## Znf385a – Zinc finger protein 385A in Mus musculus

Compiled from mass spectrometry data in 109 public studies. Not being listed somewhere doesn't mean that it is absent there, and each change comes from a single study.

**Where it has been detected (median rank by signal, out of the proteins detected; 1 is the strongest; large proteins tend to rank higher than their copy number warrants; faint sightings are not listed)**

• retina	#900 of 3100 (15 studies, middle half 760 to 1200)
• neural retina	#1500 of 6200 (2 studies, 990 to 2000)
• MEF cells	#1400 of 5100 (1 study)
• rod photoreceptors	#710 of 1100 (1 study)
• MutuDC cells	#2100 of 6400 (1 study)
• microglia	#2400 of 6300 (7 studies, 1400 to 4000)
• round spermatids	#2400 of 6100 (2 studies, 2300 to 2400)
• cerebellum	#2500 of 6500 (4 studies, 2200 to 4800)
• paw skin	#2800 of 6900 (2 studies, 2700 to 2800)
• forebrain excitatory neurons	#2300 of 4700 (1 study)
• GT1-7 cells	#2200 of 4200 (1 study)
• Ba/F3 cells	#2600 of 5700 (1 study)
• cardiac outflow tract	#3000 of 6200 (1 study)
• somites	#3600 of 7500 (1 study)
• midbrain	#3000 of 5100 (1 study)
• testis	#3500 of 6800 (2 studies, 2700 to 4200)
• posterior presomitic mesoderm	#3600 of 7400 (1 study)
• head	#3200 of 5800 (1 study)
• anterior presomitic mesoderm	#3700 of 7500 (1 study)
• primary neurons	#4200 of 9200 (1 study)
• spinal cord stem cell cultures	#3800 of 7700 (1 study)
• cultured microglia	#3700 of 7000 (1 study)
• BV-2 cells	#4100 of 8100 (1 study)
• cortical neurons	#3700 of 6500 (4 studies, 3400 to 4200)
• splenic red pulp macrophages	#3700 of 6400 (1 study)
• embryonic stem cells	#3800 of 6800 (4 studies, 3500 to 4900)
• heart	#3200 of 4900 (1 study)
• spinal cord macrophages	#4200 of 8400 (1 study)
• skin fibroblasts	#3400 of 5400 (1 study)
• liver	#3400 of 5400 (6 studies, 1800 to 6500)
• spinal cord	#4000 of 6900 (1 study)
• hippocampus	#4200 of 7600 (2 studies, 3900 to 4400)
• blood progenitor cells	#4400 of 8300 (1 study)
• brain	#4100 of 7100 (10 studies, middle half 3500 to 4900)
• immortalized bone marrow-derived macrophages	#4000 of 6300 (1 study)
• spleen	#4400 of 7600 (2 studies, 2700 to 6100)
• ML-1 cells	#4400 of 7100 (1 study)
• muscle stem cells	#4400 of 6900 (1 study)
• hippocampal neurons	#4700 of 8000 (1 study)
• J774A.1 cells	#4100 of 5900 (1 study)
• cortex	#4300 of 6700 (1 study)
• E0771 cells	#4100 of 6000 (1 study)
• hepatoma cells	#5000 of 8600 (1 study)
• NIH-3T3 cells	#4400 of 6800 (1 study)
• embryonic fibroblasts	#4400 of 6400 (3 studies, 3700 to 5100)
• cerebral cortex	#5200 of 7800 (2 studies, 4900 to 5400)
• thalamus	#5800 of 8800 (1 study)
• striatum	#6100 of 8800 (1 study)

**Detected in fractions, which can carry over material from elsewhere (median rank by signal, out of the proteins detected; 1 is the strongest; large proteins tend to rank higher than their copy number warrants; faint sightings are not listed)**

• testis, 80S ribosomes	#330 of 1300 (1 study)
• retina, membranes	#670 of 4200 (1 study)

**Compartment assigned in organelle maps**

• nucleus	liver

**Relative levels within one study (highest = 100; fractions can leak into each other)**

• microglia 100, cultured microglia 12, BV-2 cells 11
• cerebellum 100, cerebral cortex 32, hippocampus 31
• brain 100, liver 47, kidney 31
• paw skin 100, dorsal spinal cord 39, dorsal root ganglion 26

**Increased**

• primary CD4+ T cells from mice transduced with a Foxk1 vector vs primary CD4+ T cells from mice transduced with an empty vector; FOXK1 overexpression vs empty vector, both activated with CD3/CD28 for 48 h: 1.7x (n=4)
• primary CD4+ T cells from mice transduced with an empty vector; CD3/CD28 activation for 48 h vs non-stimulated, empty vector: quantified only in Control 48 h (n=4)
• activated CD8+ T cells isolated from spleen and lymph nodes of mice; D-alpha-hydroxybutyrate vs control: quantified only in DAHB (n=3)
• mouse embryonic stem cell-derived gastruloids; 72 h vs 0 h: 1.9x (n=3)
• mouse embryonic stem cell-derived gastruloids; 96 h vs 0 h: 2.1x (n=3)
• mouse embryonic stem cell-derived gastruloids; 120 h vs 0 h: 4x (n=3)
• mouse MBEC4 brain microvascular endothelial cells; GCN2iB vs DMSO, in low arginine medium: 1.6x (n=3)
• sorted male germ cells from mouse testis; early pachytene vs zygotene spermatocytes: 6.6x (n=3)
• sorted male germ cells from mouse testis; early diplotene vs late pachytene spermatocytes: 2x (n=3)

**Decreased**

• CD19+ B cells sorted from lymph nodes of adult C57BL/6 mice; LPS and IL-4 (24 h) vs naive: 10x (n=3)
• splenic CD23+ B cells from mice, purified and stimulated in vitro; TLR9 ligand added vs none, in wild-type B cells stimulated with anti-IgM and anti-CD40: 1.7x (n=4)
• splenic CD23+ B cells from mice, purified and stimulated in vitro; TLR9 ligand added vs none, in Rock1 knockout B cells stimulated with anti-IgM and anti-CD40: 1.8x (n=4)
• B cells purified from lymph nodes of adult C57BL/6 mice; anti-CD40 (40 h) vs naive: 2.8x (n=3)
• B cells purified from lymph nodes of adult C57BL/6 mice; anti-CD40 + IL-4 (40 h) vs naive: 3.7x (n=3)
• B cells purified from lymph nodes of adult C57BL/6 mice; anti-IgM + anti-CD40 (40 h) vs naive: 5.3x (n=3)
• B cells purified from lymph nodes of adult C57BL/6 mice; anti-IgM + anti-CD40 + IL-4 (40 h) vs naive: 4.4x (n=3)
• B cells purified from lymph nodes of adult C57BL/6 mice; anti-IgM + IL-4 (40 h) vs naive: 3x (n=3)
• primary cortical neurons cultured from E16.5 C57BL/6 mouse embryos; NMDA-induced chemical LTD vs untreated: 1.4x (n=4)
• immortalized adult-derived mouse microglial (IMG) cells; LPS (24 h) vs untreated, in Kdm5b knockout cells: 1.7x (n=3)
• immortalized bone-marrow-derived macrophages from mice; Pam3CSK4 priming then transfected lipid IVa vs untreated: quantified only in Untreated (n=3)
• Lin-negative leukemia stem cells sorted from spleens of leukemic mice; Slc6a6 (TauT) knockout vs wild type: 1.6x (n=5)
• mouse embryonic fibroblast (MEF) cells; osmotic stress (sucrose 450 mosm/L, 24 h) vs control medium, both mock transfected: 2.6x (n=5)
• mouse embryonic fibroblast (MEF) cells; osmotic stress (sucrose 450 mosm/L, 24 h) vs control medium, both Bpgm knockdown: 3.1x (n=5)
• allograft tumors of mouse melanoma cells grown in C57BL/6 mice; Ndufs4 knockout vs non-targeting control: 1.9x (n=4)
• MutuDC dendritic cell line from mouse; CpG vs mock: 2.9x (n=3)

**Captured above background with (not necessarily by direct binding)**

• RNA-bound peptides from brain cells of 12-week-old wild-type and R6/2 Huntington's disease model mice; UV cross-linked vs non-cross-linked, R6/2 model: quantified only in HD UV (n=5)
• nuclear extracts of mouse embryonic stem cells incubated with beads; Klf2 pull-down vs control pull-down: 2.9x (n=2, technical repeats)
• co-immunoprecipitations from mouse N2A cells expressing HA-tagged human SFPQ variants or empty vector; wild-type SFPQ pull-down vs empty vector: 3.4x (n=4)
• co-immunoprecipitations from mouse N2A cells expressing HA-tagged human SFPQ variants or empty vector; altSFPQ pull-down vs empty vector: 3.8x (n=4)
• co-immunoprecipitations from mouse N2A cells expressing HA-tagged human SFPQ variants or empty vector; NLS-truncated SFPQ pull-down vs empty vector: 3.6x (n=4)
• co-immunoprecipitations from mouse N2A cells expressing HA-tagged human SFPQ variants or empty vector; wild-type SFPQ pull-down vs empty vector, both under oxidative stress: 2.5x (n=4); this study has 2 more such comparisons
• streptavidin pull-downs with biotinylated RNA oligonucleotides from lysate of mouse NSC-34 cells; Biotin-pd7SK pull-down vs scrambled Biotin-scr control: quantified only in 7SK pull-down (n=3)
• nucleic acid affinity pull-downs from lysates of mouse RAW 264.7 macrophages; poly(A:U) vs poly(U): 45x (n=4)
• nucleic acid affinity pull-downs from lysates of mouse RAW 264.7 macrophages; RNA:ISD hybrid vs single-stranded ISD DNA: quantified only in RNA:DNA hybrid (n=4)

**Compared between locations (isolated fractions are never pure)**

• Mus musculus; cTECs vs mTECs: 1.3x lower (n=3)
• Mus musculus; kidney vs brain: 3.3x lower (n=2)
• Mus musculus nuclear extract; kidney vs liver, ZT7: quantified only in Liver ZT7 (n=3)
• Mus musculus; liver vs brain: 2.1x lower (n=2)
• Mus musculus nuclear extract; lung vs liver, ZT7: quantified only in Liver ZT7 (n=3)
• Mus musculus; pDC vs cDC2: 1.9x lower (n=4)
• Mus musculus; outer nuclear layer vs photoreceptor segments, in control mice: 2.7x higher (n=6)

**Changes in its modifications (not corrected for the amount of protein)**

• S160 phosphorylation (Q8VD12): mouse Ba/F3 pro-B cells expressing JAK2; EPO vs untreated, wild-type JAK2: 2.6x lower (n=4)
• S160 phosphorylation (Q8VD12): mouse Ba/F3 pro-B cells expressing JAK2; ruxolitinib and EPO vs EPO alone, wild-type JAK2: 1.8x higher (n=4)